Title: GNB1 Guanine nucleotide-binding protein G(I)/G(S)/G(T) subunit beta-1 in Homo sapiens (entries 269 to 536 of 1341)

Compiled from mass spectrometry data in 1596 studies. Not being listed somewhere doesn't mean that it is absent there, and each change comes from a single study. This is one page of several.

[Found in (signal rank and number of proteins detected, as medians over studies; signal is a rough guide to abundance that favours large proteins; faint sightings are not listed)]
intestinal epithelial cell monolayers [no. 500 of 5500 (1 study)]
inner limiting membrane [no. 180 of 670 (1 study)]
synovial fibroblasts [no. 520 of 6000 (1 study)]
medulloblastoma tumor [no. 620 of 8300 (1 study)]
JeKo-1 cells [no. 510 of 5500 (1 study)]
KURAMOCHI cells [no. 480 of 5100 (1 study)]
PL-21 cells [no. 520 of 5700 (1 study)]
HGEK-16 gingival keratinocytes (Homo sapiens with Aggregatibacter actinomycetemcomitans) [no. 390 of 3300 (1 study)]
MM6 cells [no. 530 of 5900 (1 study)]
HAP1 cells [no. 580 of 7000 (10 studies, middle half 420 to 850)]
skin fibroblasts [no. 440 of 4100 (7 studies, 240 to 2300)]
HGEK-16 gingival keratinocytes [no. 380 of 3100 (1 study)]
glomerulus [no. 260 of 1400 (5 studies, 180 to 310)]
dermis [no. 290 of 1800 (2 studies, 220 to 370)]
kidney tubular epithelial cells [no. 670 of 9200 (1 study)]
CD34+ hematopoietic stem/progenitor cells [no. 580 of 7000 (1 study)]
RCC4 cells [no. 560 of 6300 (1 study)]
SD-1 cells [no. 530 of 5700 (1 study)]
LP-1 cells [no. 630 of 8100 (1 study)]
SW620 cells [no. 500 of 5000 (6 studies, 340 to 1100)]
vitreous humor [no. 160 of 550 (2 studies, 160 to 170)]
intestinal organoid monolayers (Homo sapiens with microbial community) [no. 560 of 6300 (1 study)]
glioblastoma cells [no. 410 of 3400 (6 studies, 160 to 2100)]
colon organoids [no. 410 of 3300 (3 studies, 300 to 2100)]
MKN45 cells [no. 350 of 2400 (1 study)]
liver endothelial cells [no. 660 of 8400 (1 study)]
meningioma [no. 290 of 1600 (2 studies, 260 to 310)]
MCF10A cells [no. 420 of 3400 (11 studies, middle half 330 to 1200)]
patient-derived glioblastoma cells [no. 460 of 4100 (1 study)]
bronchoalveolar lavage fluid (Homo sapiens with Severe acute respiratory syndrome coronavirus 2) [no. 190 of 720 (1 study)]
NUGC-4 cells [no. 350 of 2300 (1 study)]
low-density neutrophils [no. 420 of 3200 (1 study)]
iPSC-derived cardiomyocytes [no. 570 of 6000 (7 studies, 400 to 1400)]
iPSC-derived dopaminergic neurons [no. 690 of 8800 (1 study)]
Purkinje cells [no. 430 of 3400 (1 study)]
UPMM2 cells [no. 400 of 3000 (1 study)]
ARPE-19 cells [no. 600 of 6600 (2 studies, 340 to 850)]
HGEK-16 gingival keratinocytes (Homo sapiens with Aggregatibacter aphrophilus with Aggregatibacter actinomycetemcomitans) [no. 430 of 3300 (1 study)]
HPAC cells [no. 480 of 4300 (2 studies, 370 to 600)]
C3A cells [no. 440 of 3400 (1 study)]
acute myeloid leukemia cells [no. 490 of 4300 (1 study)]
hepatic progenitor cells [no. 430 of 3400 (1 study)]
glioma stem cells [no. 630 of 7000 (3 studies, 440 to 4900)]
bronchial epithelial cells [no. 450 of 3700 (3 studies, 360 to 630)]
HGEK-16 gingival keratinocytes (Homo sapiens with Aggregatibacter aphrophilus) [no. 430 of 3300 (1 study)]
amnion [no. 350 of 2100 (1 study)]
kidney organoids [no. 470 of 3800 (2 studies, 460 to 480)]
HK-2 cells [no. 520 of 4600 (2 studies, 300 to 750)]
seminal plasma [no. 210 of 780 (1 study)]
HBEC3-KT cells [no. 520 of 4600 (1 study)]
left ventricle [no. 550 of 5000 (3 studies, 390 to 850)]
CD4+ T cells [no. 560 of 5200 (4 studies, 390 to 570)]
embryonic stem cells [no. 650 of 7100 (6 studies, 210 to 2800)]
liver [no. 530 of 4700 (18 studies, middle half 460 to 1000)]
A375 cells [no. 580 of 5600 (14 studies, middle half 500 to 710)]
THP-1 cells [no. 510 of 4200 (18 studies, middle half 320 to 890)]
MDA-MB-415 cells [no. 500 of 4000 (1 study)]
EGI-1 cells [no. 600 of 5800 (1 study)]
CD3+ T cells [no. 440 of 3100 (1 study)]
tumor-associated macrophages [no. 540 of 4700 (2 studies, 340 to 740)]
bile duct [no. 420 of 2800 (2 studies, 330 to 500)]
NB4 cells [no. 550 of 4900 (2 studies, 430 to 680)]
conventional CD4+ T cells [no. 430 of 3000 (1 study)]
GAMG cells [no. 660 of 7000 (2 studies, 320 to 1000)]
brain capillary [no. 160 of 390 (1 study)]
LUHMES cells [no. 550 of 4700 (2 studies, 390 to 700)]
BT40 cells [no. 540 of 4600 (1 study)]
lung endothelial cells [no. 740 of 8500 (1 study)]
coronary artery endothelial cells [no. 440 of 3100 (3 studies, 380 to 520)]
T2 cells [no. 550 of 4700 (1 study)]
amniotic fluid cells [no. 380 of 2200 (2 studies, 260 to 490)]
UT-7 cells [no. 620 of 5900 (1 study)]
Ishikawa cells [no. 590 of 5400 (2 studies, 280 to 910)]
HT-1080 cells [no. 580 of 5000 (5 studies, 300 to 1100)]
thyroid [no. 360 of 1900 (3 studies, 360 to 550)]
OE19 cells [no. 460 of 3200 (1 study)]
3D bone model [no. 470 of 3300 (1 study)]
epidermal keratinocytes [no. 380 of 2100 (2 studies, 270 to 480)]
bone marrow mesenchymal progenitor cells [no. 480 of 3500 (1 study)]
THP-1 macrophages [no. 520 of 4000 (10 studies, middle half 310 to 820)]
QBI-293 cells [no. 690 of 7000 (1 study)]
intermediate monocytes [no. 530 of 4100 (1 study)]
intervertebral disc (Homo sapiens with Mycobacterium tuberculosis) [no. 310 of 1400 (1 study)]
NT2-D1 cells [no. 570 of 4800 (1 study)]
JHOC-5 cells [no. 690 of 6900 (2 studies, 580 to 790)]
bone marrow leukemic blasts [no. 390 of 2200 (1 study)]
MDA-MB-435 cells [no. 370 of 2000 (1 study)]
myotubes [no. 420 of 2500 (3 studies, 150 to 820)]
brown adipocytes [no. 460 of 3100 (1 study)]
prostate [no. 420 of 2500 (4 studies, 240 to 3100)]
MKL-1 cells (Homo sapiens with Merkel cell polyomavirus) [no. 530 of 3900 (1 study)]
EA.hy926 cells [no. 750 of 7900 (2 studies, 140 to 1300)]
left ventricle myocardium [no. 440 of 2700 (2 studies, 340 to 550)]
T cells [no. 530 of 3900 (6 studies, 180 to 2100)]
breast [no. 430 of 2600 (5 studies, 280 to 720)]
MDA-MB-468 cells [no. 630 of 5600 (5 studies, 490 to 3600)]
N/TERT keratinocytes [no. 580 of 4700 (1 study)]
temporal artery [no. 550 of 4200 (1 study)]
LPS141 cells [no. 770 of 8200 (1 study)]
OMM2.5 cells [no. 490 of 3400 (1 study)]
lung airway cells [no. 330 of 1500 (1 study)]
ovarian tumor [no. 730 of 7300 (3 studies, 420 to 840)]
HEL92.1.7 cells [no. 650 of 5800 (1 study)]
MV4-11 cells [no. 660 of 6000 (5 studies, 380 to 1000)]
Ewing sarcoma xenograft tumors (Homo sapiens with Mus musculus) [no. 640 of 5600 (1 study)]
HCC1937 cells [no. 550 of 4100 (1 study)]
kidney endothelial cells [no. 800 of 8500 (1 study)]
SupT1 cells [no. 410 of 2300 (1 study)]
bronchoalveolar lavage fluid [no. 380 of 1900 (4 studies, 270 to 860)]
OPM-2 cells [no. 780 of 8100 (1 study)]
iPS cells [no. 500 of 3400 (5 studies, 290 to 1300)]
RPMI-8226 cells [no. 610 of 4900 (3 studies, 550 to 980)]
THP-1 cells (Homo sapiens with Semliki Forest virus) [no. 620 of 4900 (1 study)]
brain endothelial cells [no. 810 of 8500 (1 study)]
PNT1A cells [no. 640 of 5300 (1 study)]
mural thrombus [no. 370 of 1700 (1 study)]
HPAF-II cells [no. 550 of 3800 (2 studies, 480 to 610)]
interventricular septum [no. 660 of 5400 (1 study)]
cardiac fibroblasts [no. 510 of 3200 (2 studies, 320 to 690)]
A673 cells [no. 690 of 5900 (2 studies, 640 to 750)]
seminal vesicle [no. 380 of 1800 (1 study)]
MEG-01 cells [no. 770 of 7300 (2 studies, 600 to 950)]
aortic smooth muscle cells [no. 660 of 5300 (1 study)]
lung fibroblasts on scaffold [no. 180 of 390 (1 study)]
umbilical vein endothelial cells [no. 590 of 4100 (6 studies, 210 to 2200)]
right ventricle myocardium [no. 470 of 2600 (1 study)]
AsPC-1 cells [no. 580 of 4000 (3 studies, 370 to 880)]
urinary bladder [no. 510 of 3100 (2 studies, 320 to 690)]
NALM-6 cells [no. 830 of 8100 (1 study)]
HCT116 cells [no. 670 of 5300 (27 studies, middle half 530 to 1000)]
MIA PaCa-2 cells [no. 660 of 5100 (11 studies, middle half 580 to 1300)]
lymphoblastoid cells [no. 550 of 3600 (2 studies, 440 to 660)]
HEK293 cells [no. 660 of 5200 (49 studies, middle half 460 to 1100)]
colorectal tumor [no. 580 of 4000 (5 studies, 360 to 2300)]
SCaBER cells [no. 680 of 5400 (1 study)]
spleen [no. 530 of 3200 (1 study)]
Hs 766T cells [no. 480 of 2700 (1 study)]
pancreatic tumor [no. 840 of 8200 (2 studies, 820 to 860)]
kidney tubulointerstitium [no. 770 of 6800 (1 study)]
endothelial colony forming cells [no. 850 of 8300 (1 study)]
kidney tubules [no. 660 of 5000 (1 study)]
trigeminal ganglion [no. 450 of 2300 (1 study)]
KM12C cells [no. 770 of 6800 (1 study)]
RPE1 cells [no. 520 of 3000 (5 studies, 80 to 550)]
brain microvascular endothelial cells [no. 650 of 4900 (5 studies, 440 to 1000)]
tonsil [no. 560 of 3600 (2 studies, 450 to 680)]
T24 cells [no. 520 of 3000 (3 studies, 310 to 1400)]
mammary epithelial and breast cancer cell lines [no. 620 of 4300 (1 study)]
HPDE cells [no. 480 of 2500 (1 study)]
A549-ACE2 cells [no. 710 of 5700 (3 studies, 380 to 3200)]
NIH:OVCAR-3 cells [no. 660 of 4900 (1 study)]
right atrium [no. 690 of 5200 (2 studies, 450 to 920)]
KBM-7 cells [no. 830 of 7500 (1 study)]
MelJuSo cells [no. 680 of 5000 (2 studies, 470 to 900)]
Capan-2 cells [no. 580 of 3700 (2 studies, 570 to 600)]
placenta barrier model [no. 810 of 7000 (1 study)]
lymph node [no. 430 of 2000 (1 study)]
HL-60 cells [no. 600 of 3800 (5 studies, 150 to 630)]
luminal progenitor cells [no. 740 of 5800 (1 study)]
Patu-T cells [no. 510 of 2800 (1 study)]
KCNR cells [no. 910 of 8700 (1 study)]
HFE cells [no. 400 of 1700 (1 study)]
bone marrow stromal stem cells [no. 590 of 3700 (1 study)]
pancreas [no. 490 of 2600 (4 studies, 440 to 1200)]
A549 cells (Homo sapiens with Influenza B virus) [no. 710 of 5300 (1 study)]
BLM cells [no. 860 of 7700 (1 study)]
T-REx-293 cells [no. 820 of 7100 (2 studies, 790 to 850)]
umbilical cord blood [no. 460 of 2200 (1 study)]
WPMY-1 cells [no. 540 of 3100 (1 study)]
bile [no. 440 of 2000 (2 studies, 420 to 470)]
semen [no. 350 of 1300 (2 studies, 340 to 360)]
A549-ACE2 cells (Homo sapiens with Severe acute respiratory syndrome coronavirus 2) [no. 740 of 5700 (3 studies, 380 to 3200)]
H441 cells [no. 860 of 7600 (3 studies, 160 to 1000)]
IGROV1 cells [no. 710 of 5200 (1 study)]
cardiac microtissue [no. 570 of 3300 (1 study)]
gingiva [no. 380 of 1400 (1 study)]
iPSC-derived cardioids [no. 670 of 4600 (1 study)]
kidney [no. 520 of 2700 (8 studies, middle half 410 to 820)]
LN-18 cells [no. 470 of 2300 (1 study)]
glioblastoma stem cells [no. 540 of 2900 (2 studies, 130 to 950)]
meninges [no. 530 of 2800 (2 studies, 140 to 910)]
myocardium [no. 530 of 2800 (1 study)]
neural progenitor cells [no. 690 of 4700 (4 studies, 180 to 910)]
CD34+ bone marrow cells [no. 640 of 4100 (1 study)]
A375R cells [no. 760 of 5600 (1 study)]
RD cells [no. 890 of 7700 (2 studies, 280 to 1500)]
MM.1S cells [no. 750 of 5400 (7 studies, 510 to 2800)]
LM2 cells [no. 870 of 7400 (1 study)]
LS1034 cells [no. 900 of 7900 (1 study)]
CFPAC-1 cells [no. 490 of 2300 (1 study)]
H1975 cells [no. 560 of 3000 (1 study)]
oral squamous cell carcinoma [no. 700 of 4600 (1 study)]
iPSC-derived endothelial cells [no. 850 of 6700 (1 study)]
BT-20 cells [no. 810 of 6000 (2 studies, 310 to 1300)]
KMS-34 cells [no. 710 of 4700 (1 study)]
SK-HEP-1 cells [no. 630 of 3600 (1 study)]
A549 cells (Homo sapiens with Human adenovirus C serotype 5) [no. 790 of 5600 (1 study)]
hTERT RPE-1 cells [no. 890 of 7100 (3 studies, 640 to 3100)]
HEL cells [no. 790 of 5500 (1 study)]
vertebra [no. 810 of 5700 (1 study)]
anus [no. 540 of 2600 (1 study)]
Mast97 cells [no. 1000 of 8700 (1 study)]
VCaP cells [no. 850 of 6300 (2 studies, 820 to 870)]
ventricular zone [no. 540 of 2600 (1 study)]
pancreatic duct-like organoids [no. 770 of 5200 (2 studies, 720 to 820)]
rectal cancer [no. 680 of 4000 (1 study)]
trophectoderm-like cells [no. 1000 of 8600 (1 study)]
ES-2 cells [no. 750 of 4800 (1 study)]
HUVEC [no. 860 of 6300 (6 studies, 380 to 3200)]
MDA-MB-231 cells [no. 700 of 4100 (36 studies, middle half 420 to 1100)]
22Rv1 cells [no. 780 of 5100 (8 studies, middle half 670 to 1600)]
inner annulus fibrosus [no. 340 of 970 (1 study)]
esophageal epithelium [no. 540 of 2500 (1 study)]
KM12SM cells [no. 890 of 6700 (1 study)]
astrocytes [no. 690 of 4000 (3 studies, 330 to 1700)]
SUIT-2 cells [no. 550 of 2500 (1 study)]
wound fluid [no. 300 of 750 (1 study)]
endometrium [no. 690 of 4000 (1 study)]
placenta [no. 440 of 1600 (3 studies, 350 to 1100)]
endothelial cells [no. 570 of 2700 (2 studies, 500 to 640)]
epithelial cells [no. 590 of 2900 (1 study)]
cardiac organoids [no. 780 of 5000 (2 studies, 640 to 920)]
Panc-1 cells [no. 870 of 6200 (6 studies, 480 to 1400)]
cartilage chondrocytes [no. 620 of 3100 (1 study)]
SK-MEL-2 cells [no. 1000 of 8000 (1 study)]
bone marrow mesenchymal stromal cells [no. 770 of 4800 (2 studies, 550 to 1000)]
ileum [no. 660 of 3500 (1 study)]
chronic lymphocytic leukemia cells [no. 690 of 3800 (3 studies, 320 to 760)]
colorectal adenoma [no. 810 of 5200 (2 studies, 630 to 980)]
SCC13 cells [no. 740 of 4400 (1 study)]
lens [no. 330 of 880 (2 studies, 130 to 530)]
Ramos cells [no. 750 of 4500 (5 studies, 720 to 1700)]
menstrual blood-derived mesenchymal stem cells [no. 400 of 1300 (1 study)]
PSN1 cells [no. 1100 of 8900 (1 study)]
outer annulus fibrosus [no. 440 of 1500 (1 study)]
myoblasts [no. 580 of 2700 (2 studies, 200 to 970)]
HSC-6 cells [no. 640 of 3200 (1 study)]
iPSC-derived retinal pigment epithelium [no. 980 of 7600 (1 study)]
terminal ileum [no. 440 of 1500 (1 study)]
DLD-1 cells [no. 740 of 4200 (8 studies, middle half 650 to 950)]
patient-derived tumoroids [no. 930 of 6600 (1 study)]
Huh-7 Lunet cells [no. 590 of 2700 (1 study)]
sputum [no. 490 of 1800 (3 studies, 420 to 940)]
intervertebral disc [no. 430 of 1400 (1 study)]
Panc 10.05 cells [no. 850 of 5500 (1 study)]
tubulointerstitium [no. 410 of 1300 (1 study)]
LGG275 astrocytoma cells [no. 840 of 5300 (1 study)]
WM-266-4 cells [no. 570 of 2500 (1 study)]
BPH1 cells [no. 460 of 1600 (1 study)]
lung alveoli [no. 480 of 1700 (1 study)]
DU145 cells [no. 900 of 6000 (1 study)]
OV81.2 cells [no. 990 of 7200 (1 study)]
colorectal cancer organoids [no. 640 of 3000 (3 studies, 470 to 1200)]
MRC-5 cells [no. 700 of 3500 (3 studies, 140 to 1100)]
placental villi (Homo sapiens with Zika virus) [no. 670 of 3200 (1 study)]
UM-UC-3 cells [no. 760 of 4100 (2 studies, 420 to 1100)]
occipital artery [no. 770 of 4200 (1 study)]
A1847 cells [no. 780 of 4400 (1 study)]
H460 cells [no. 820 of 4800 (2 studies, 520 to 1100)]
T47D cells [no. 710 of 3600 (5 studies, 460 to 4100)]
organotypic epidermis [no. 970 of 6700 (1 study)]
H1944 cells [no. 610 of 2700 (1 study)]
abdominal aorta [no. 290 of 600 (1 study)]
C1R cells [no. 570 of 2200 (1 study)]
oral squamous cell carcinoma tissue [no. 500 of 1700 (1 study)]
SK-MEL-147 cells [no. 1100 of 8000 (1 study)]
HT-29 cells [no. 1000 of 6800 (5 studies, 510 to 2800)]
prostate cancer cells [no. 1000 of 7100 (3 studies, 440 to 1600)]